**Drosophila melanogaster ND-42 – NADH dehydrogenase [ubiquinone] 1 alpha subcomplex subunit 10, mitochondrial**

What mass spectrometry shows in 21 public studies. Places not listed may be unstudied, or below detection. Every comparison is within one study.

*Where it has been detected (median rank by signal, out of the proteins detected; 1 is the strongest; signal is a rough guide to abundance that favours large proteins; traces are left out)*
flight muscle; no. 70 of 2200 (1 study)
whole body; no. 200 of 3100 (3 studies, 53 to 240)
head; no. 270 of 4600 (4 studies, 140 to 430)
female reproductive tract; no. 230 of 1700 (1 study)
larva; no. 450 of 5100 (2 studies)
prepupa; no. 660 of 6900 (1 study)
midgut; no. 350 of 1400 (3 studies, 320 to 480)
testis; no. 710 of 5700 (1 study)
male accessory gland; no. 410 of 1500 (1 study)
embryo; no. 710 of 1600 (1 study)

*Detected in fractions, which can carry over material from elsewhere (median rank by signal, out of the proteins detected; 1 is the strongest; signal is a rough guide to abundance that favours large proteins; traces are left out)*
Kc167 cells, nucleus; no. 430 of 3600 (1 study)
brain, mitochondria; no. 420 of 2000 (1 study)
L2-4 cells, final pellet; no. 620 of 3300 (1 study)
L2-4 cells, membranes; no. 840 of 3900 (1 study)

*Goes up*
P. entomophila infection (6 h) vs uninfected, in dissected guts of adult male Drosophila melanogaster: 2.1x (n=5)
P. entomophila infection (16 h) vs uninfected, in dissected guts of adult male Drosophila melanogaster: 2.7x (n=5)
P. entomophila infection (16 h) vs uninfected, in dissected guts of adult female Drosophila melanogaster: 3.3x (n=5)
heterozygous tim14 mutation vs mtDNA mutator alone, in whole third instar Drosophila melanogaster larvae: 1.5x (n=4)

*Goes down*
POLγ exonuclease-deficient mtDNA mutator vs tamas wild-type control, in fat body of third instar Drosophila melanogaster larvae: 2.1x (n=4)
salm knockdown vs wild type, in indirect flight muscles of adult Drosophila melanogaster: 3.1x (n=2)
POLγ exonuclease-deficient mtDNA mutator vs tamas wild-type control, in whole third instar Drosophila melanogaster larvae: 2.6x (n=4)

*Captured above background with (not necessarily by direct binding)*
Golgi Mgat2-TurboID vs cytosolic V5-TurboID labeling, in NeutrAvidin pull-downs of biotinylated proteins from fat body of Drosophila melanogaster larvae 6 h after wing imaginal disc ablation: 2.2x (n=3)
ER BirA*G3-ER vs cytosolic V5-TurboID labeling, in NeutrAvidin pull-downs of biotinylated proteins from fat body of Drosophila melanogaster larvae 6 h after wing imaginal disc ablation: 2.9x (n=3)

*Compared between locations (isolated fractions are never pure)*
jump muscle vs flight muscle, in Drosophila melanogaster: 9.7x lower (n=2)